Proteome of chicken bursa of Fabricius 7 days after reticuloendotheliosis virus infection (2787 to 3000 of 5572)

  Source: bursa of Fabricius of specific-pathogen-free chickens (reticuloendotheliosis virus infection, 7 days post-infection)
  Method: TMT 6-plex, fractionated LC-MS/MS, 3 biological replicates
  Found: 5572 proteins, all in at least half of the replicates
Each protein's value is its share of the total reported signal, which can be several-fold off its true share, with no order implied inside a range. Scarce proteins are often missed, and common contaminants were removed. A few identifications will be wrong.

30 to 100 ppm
  A0A1D5PLQ2 (Fip1 domain-containing protein)
  A0A1D5PZY7 (WD_REPEATS_REGION domain-containing protein)
  A0A3Q2TS99 (S1 motif domain-containing protein (Fragment)(predicted))
  A0A3Q2TUG0 (cwf21 domain-containing protein)
  A0A3Q2U901 (XRCC1_N domain-containing protein)
  A0A3Q2UBA9 (Protein kinase domain-containing protein (Fragment)(predicted))
  A0A3Q2UGN3 (Microfibril associated protein 2)
  A0A3Q3AHL7 (eIF-3c_N domain-containing protein)
  A0A3Q3AJD3 (WH1 domain-containing protein)
  ACADSB (Acyl-CoA dehydrogenase short/branched chain(predicted))
  ACOT8 (Acyl-CoA thioesterase 8)
  ACSBG2 (Long-chain-fatty-acid--CoA ligase ACSBG2)
  AGO1 (Argonaute RISC component 1(predicted))
  AGR2 (Anterior gradient 2, protein disulphide isomerase family member)
  AHSA2 (Aha1_N domain-containing protein)
  AKAP17A (RRM domain-containing protein)
  AKAP2 (AKAP2_C domain-containing protein)
  APC (APC regulator of WNT signaling pathway)
  APLP2 (BPTI/Kunitz inhibitor domain-containing protein)
  ARF4 (ADP ribosylation factor 4)
  ARHGAP35 (Rho GTPase activating protein 35)
  ARHGAP5 (Rho GTPase activating protein 5)
  ARSA (Arylsulfatase A)
  ATG2A (Autophagy related 2B)
  ATP5J (ATP synthase-coupling factor 6, mitochondrial)
  ATP6V1H (V-type proton ATPase subunit H)
  ATRN (Attractin)
  BAAT (Bile acid-CoA:amino acid N-acyltransferase)
  BCL2L13 (BCL2 like 13)
  BDH2 (3-hydroxybutyrate dehydrogenase 2)
  BRPF1 (Peregrin(predicted))
  BSDC1 (BSD domain-containing protein 1)
  C18H17orf75 (Chromosome 17 open reading frame 75)
  C2CD5 (C2 calcium dependent domain containing 5)
  C4A (Anaphylatoxin-like domain-containing protein)
  C5H14orf159 (D-glutamate cyclase)
  CAMSAP1 (Calmodulin regulated spectrin associated protein 1)
  CAPN7 (Calpain 7)
  CCDC88A (Coiled-coil domain containing 88A)
  CD99 (CD99 molecule (Xg blood group)(predicted))
  CDCP1 (CUB domain containing protein 1)
  CEP131 (Centrosomal protein 131)
  CIT (Citron Rho-interacting kinase)
  CIZ1 (Matrin-type domain-containing protein)
  CLIC4 (Chloride intracellular channel 4)
  COIL (Coilin(predicted))
  CSF1R (Colony stimulating factor 1 receptor(predicted))
  CUL1 (Cullin 1)
  DAD1 (Dolichyl-diphosphooligosaccharide--protein glycosyltransferase subunit DAD1)
  DDX59 (DEAD-box helicase 59)
  DGKZ (Diacylglycerol kinase)
  DLGAP4 (DLG associated protein 4)
  DMXL1 (Dmx like 1)
  DNAJB6 (DnaJ homolog subfamily B member 6)
  DNAJC11 (DnaJ heat shock protein family (Hsp40) member C11)
  DOCK9 (Dedicator of cytokinesis 9)
  DR1 (Protein Dr1)
  DTYMK (Thymidylate_kin domain-containing protein)
  DYRK1A (Protein kinase domain-containing protein)
  E1BU62 (DOP1 leucine zipper like protein B)
  EDC3 (Enhancer of mRNA-decapping protein 3)
  EGLN1 (Fe2OG dioxygenase domain-containing protein(predicted))
  EIF1 (Eukaryotic translation initiation factor 1)
  EIF3L (Eukaryotic translation initiation factor 3 subunit L)
  EIF3M (Eukaryotic translation initiation factor 3 subunit M)
  ERCC4 (ERCC4 domain-containing protein)
  EXOC1 (Exocyst complex component 1)
  FAAH (Amidase domain-containing protein)
  FADD (Fas associated via death domain)
  FBLN2 (Fibulin 2)
  FBXW11 (F-box and WD repeat domain containing 11(predicted))
  FHL2 (Four and a half LIM domains 2)
  FMO3 (Dimethylaniline monooxygenase)
  GALNT6 (Polypeptide N-acetylgalactosaminyltransferase)
  GAS41 (YEATS domain-containing protein 4)
  GNA11 (Guanine nucleotide-binding protein G11 alpha-subunit)
  GORASP1 (GRASP55_65 domain-containing protein)
  GPALPP1 (GPALPP motifs containing 1(predicted))
  GRAPL (GRB2-related adapter protein(predicted))
  GTPBP1 (Tr-type G domain-containing protein)
  HCCS (Holocytochrome c-type synthase)
  HEATR5B (HEAT repeat containing 5B)
  HINT1 (HIT domain-containing protein)
  HIRA (Protein HIRA)
  HMG14 (Non-histone chromosomal protein HMG-14B)
  IGF1R (Tyrosine-protein kinase receptor)
  INPP1 (Inositol polyphosphate 1-phosphatase(predicted))
  INTS4 (Integrator complex subunit 4)
  INTS9 (Integrator complex subunit 9)
  IPO9 (Importin 9)
  ISCU (Iron-sulfur cluster assembly enzyme)
  ISG12(2) (Putative ISG12(2) protein)
  KDM2A (Lysine demethylase 2A)
  KIF3B (Kinesin-like protein)
  KNL1 (Knl1_RWD_C domain-containing protein)
  LCP2 (SH2 domain-containing protein)
  LGALS2 (Galectin)
  LGALS3 (Galectin)
  LOC107049545 (Cytochrome c oxidase subunit 5B)
  LOC107050456 (Glycogen [starch] synthase)
  LOC107051192 (RanBP2-type domain-containing protein)
  LOC112530959 (STAT_int domain-containing protein)
  M6PR (Mannose-6-phosphate receptor, cation dependent)
  MAEA (E3 ubiquitin-protein transferase MAEA)
  MAFK (Transcription factor MafK)
  MAK16 (Protein MAK16 homolog)
  MAP1B (Microtubule associated protein 1B)
  MAP2K2 (Dual specificity mitogen-activated protein kinase kinase 2)
  MAP4K4 (Mitogen-activated protein kinase kinase kinase kinase 4)
  MAPK14 (Mitogen-activated protein kinase)
  MARC1 (MOSC domain-containing protein)
  MARK1 (Non-specific serine/threonine protein kinase)
  MBD4 (5-methylcytosine G/T mismatch-specific DNA glycosylase(predicted))
  MED8 (Mediator of RNA polymerase II transcription subunit 8)
  METTL3 (Methyltransferase like 3)
  MLX (Transcription factor max-like protein X)
  MOB1A (MOB kinase activator 1A)
  MOCS3 (Adenylyltransferase and sulfurtransferase MOCS3)
  MRPL9 (Mitochondrial ribosomal protein L9)
  MSMO1 (Methylsterol monooxygenase 1)
  MTMR9 (Myotubularin phosphatase domain-containing protein)
  MUT (Methylmalonyl-CoA mutase)
  MYBL2 (Myb-related protein B)
  NADK (NAD kinase(predicted))
  NCAPH2 (Non-SMC condensin II complex subunit H2)
  NCKIPSD (NCK interacting protein with SH3 domain)
  NDUFA12 (NADH dehydrogenase [ubiquinone] 1 alpha subcomplex subunit 12)
  NDUFS7 (NADH:ubiquinone oxidoreductase core subunit S7)
  NFKB1 (Nuclear factor NF-kappa-B p105 subunit)
  NIP7 (60S ribosome subunit biogenesis protein NIP7 homolog)
  NMRK2 (Nicotinamide riboside kinase 2)
  NUBP2 (Cytosolic Fe-S cluster assembly factor NUBP2)
  NUDT5 (Nudix hydrolase domain-containing protein)
  NUR2L (Protein phosphatase 1 regulatory subunit 9B)
  P09987 (Histone H1)
  P2RX7 (P2X purinoceptor)
  PAK4 (Non-specific serine/threonine protein kinase)
  PARVA (Parvin alpha)
  PATL1 (PAT1 homolog 1, processing body mRNA decay factor)
  PCK2 (Phosphoenolpyruvate carboxykinase [GTP], mitochondrial)
  PECAM1 (Platelet and endothelial cell adhesion molecule 1)
  PFKFB2 (6-phosphofructo-2-kinase/fructose-2,6-biphosphatase 2)
  PGAP1 (Post-GPI attachment to proteins 1)
  PHF20L1 (PHD finger protein 20-like protein 1)
  PHRF1 (PHD and ring finger domains 1(predicted))
  PI16 (SCP domain-containing protein)
  PI4K2A (PI3K/PI4K domain-containing protein)
  PI4KB (Phosphatidylinositol 4-kinase beta)
  PIGK (GPI-anchor transamidase)
  PIGT (Phosphatidylinositol glycan anchor biosynthesis class T)
  PIK3CG (Phosphatidylinositol-4,5-bisphosphate 3-kinase catalytic subunit gamma(predicted))
  PITPNM2 (DDHD domain-containing protein)
  POLE (DNA polymerase epsilon catalytic subunit)
  PRKAA1 (Non-specific serine/threonine protein kinase)
  PRORSD1P (tRNA_edit domain-containing protein)
  PSMC6 (AAA domain-containing protein)
  PTER (Phosphotriesterase related)
  PTPRS (Receptor-type tyrosine-protein phosphatase S)
  QTRT1 (Queuine tRNA-ribosyltransferase catalytic subunit 1)
  RAB35 (Ras-related protein Rab-35(predicted))
  RAB6A (Ras-related protein Rab-6A)
  RAB9A (RAB9A, member RAS oncogene family(predicted))
  RABL6 (RAB, member RAS oncogene family like 6)
  RACGAP1 (Rac GTPase activating protein 1)
  RAD54B (DNA repair and recombination protein RAD54B)
  RAPH1 (Ras association (RalGDS/AF-6) and pleckstrin homology domains 1)
  RASAL1 (RAS protein activator like 1)
  RBP14L (Copper chaperone for superoxide dismutase)
  RBPJ (Recombination signal binding protein for immunoglobulin kappa J region)
  RELA (Transcription factor p65)
  RMDN3 (Regulator of microtubule dynamics 3)
  RNASEH2B (Ribonuclease H2 subunit B(predicted))
  RPS28 (Ribosomal protein S28(predicted))
  RRP9 (Ribosomal RNA processing 9, U3 small nucleolar RNA binding protein)
  RTN1 (Reticulon)
  SCAF11 (RING-type domain-containing protein)
  SEPTIN11 (Septin 11)
  SGCE (Sarcoglycan epsilon)
  SKAP2 (Src kinase associated phosphoprotein 2)
  SLC38A10 (Solute carrier family 38 member 10)
  SLX4 (SLX4 structure-specific endonuclease subunit)
  SNX12 (PX domain-containing protein)
  SPCS3 (Signal peptidase complex subunit 3)
  SPON1 (Spondin-1)
  SUDS3 (Sin3 histone deacetylase corepressor complex component SDS3(predicted))
  SULT1B (Sulfotransferase)
  SUOX (Sulfite oxidase)
  SYF2 (Pre-mRNA-splicing factor syf2-like protein(predicted))
  TBC1D23 (TBC1 domain family member 23)
  TBCE (CAP-Gly domain-containing protein)
  TCF25 (Transcription factor 25)
  TIMM8A (Mitochondrial import inner membrane translocase subunit)
  TMEM106B (Transmembrane protein 106B(predicted))
  TMEM209 (Transmembrane protein 209)
  TOE1 (Target of EGR1, exonuclease)
  TOM1 (Target of Myb1 membrane trafficking protein)
  TOM1L2 (TOM1-like protein 2(predicted))
  TPMT (Thiopurine S-methyltransferase)
  TRAPPC12 (Trafficking protein particle complex 12)
  TRIP11 (Thyroid hormone receptor interactor 11)
  TSPAN15 (Tetraspanin)
  U2AF1 (U2snRNP auxiliary factor small subunit)
  UBE4B (Ubiquitination factor E4B)
  UBL7 (Ubiquitin like 7(predicted))
  UBR1 (E3 ubiquitin-protein ligase)
  UBR2 (E3 ubiquitin-protein ligase)
  VPS13D (Vacuolar protein sorting 13 homolog D)
  VPS51 (Vacuolar protein sorting-associated protein 51 homolog)
  VRK2 (VRK serine/threonine kinase 2)
  VWA1 (von Willebrand factor A domain containing 1)
  VWA8 (von Willebrand factor A domain containing 8)
  WASL (Neural Wiskott-Aldrich syndrome protein (Fragment)(predicted))
  WDR81 (WD repeat domain 81)
  ZC3H8 (Zinc finger CCCH-type containing 6(predicted))